**Caenorhabditis elegans Tubulin alpha-2 chain (tba-2) [P34690]**

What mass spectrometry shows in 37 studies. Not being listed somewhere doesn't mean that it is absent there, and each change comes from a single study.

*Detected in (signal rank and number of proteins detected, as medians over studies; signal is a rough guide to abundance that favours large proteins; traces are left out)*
• embryo	no. 11 of 1900 (1 study)
• whole worm	no. 14 of 1400 (1 study)
• L4 larva	no. 62 of 3800 (2 studies, 36 to 89)
• whole body	no. 110 of 4700 (11 studies, middle half 28 to 230)
• whole animal	no. 120 of 4300 (5 studies, 24 to 510)
• whole organism	no. 140 of 3800 (7 studies, 70 to 340)
• adult worm	no. 110 of 2100 (1 study)
• intestine	no. 120 of 2100 (1 study)
• gonad	no. 140 of 2500 (1 study)
• whole body (Caenorhabditis elegans with Salmonella enterica)	no. 55 of 320 (1 study)
• dauer larva	no. 260 of 3100 (1 study)
• gravid adult	no. 310 of 3400 (1 study)
• larva	no. 340 of 3300 (1 study)
• young adult	no. 340 of 3000 (4 studies, 96 to 3100)
• germline	no. 380 of 720 (1 study)

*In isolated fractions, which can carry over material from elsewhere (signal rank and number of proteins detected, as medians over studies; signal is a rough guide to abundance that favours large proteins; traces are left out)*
• whole-animal lysate, soluble fraction	no. 37 of 4000 (1 study)
• whole-animal lysate, insoluble fraction	no. 32 of 2700 (1 study)
• whole animal, insoluble fraction	no. 47 of 3900 (1 study)
• L4 larva, mitochondria	no. 140 of 5900 (1 study)
• whole animal, polysomes	no. 130 of 2900 (1 study)

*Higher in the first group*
• single whole aged Caenorhabditis elegans worms; mobility class C vs mobility class A: 1.5-fold (n=10)
• single whole aged Caenorhabditis elegans worms; mobility class C vs mobility class B: 1.6-fold (n=10)
• insoluble fraction of lysate from non-synchronized hsp-17 deletion Caenorhabditis elegans heated at 37 °C; added Sip1 vs no added chaperone: 2.7-fold (n=4)
• whole adult C. elegans worms; day 15 vs day 1 of adulthood, wild type: 2.1-fold (n=4)

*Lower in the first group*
• soluble fraction of lysate from non-synchronized hsp-17 deletion Caenorhabditis elegans heated at 37 °C; added Sip1 vs no added chaperone: 1.5-fold (n=4)

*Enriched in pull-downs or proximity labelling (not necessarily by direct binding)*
• immunoprecipitates from embryonic extract of Caenorhabditis elegans expressing GFP-tagged SNA-1; GFP-SNA-1 anti-GFP pull-down vs control beads: 4-fold (n=3)
• immunoprecipitates from RNase A/T1-treated embryonic extract of Caenorhabditis elegans expressing GFP-tagged SNA-1; GFP-SNA-1 anti-GFP pull-down vs control beads, both from RNase A/T1-treated extract: 2.1-fold (n=2)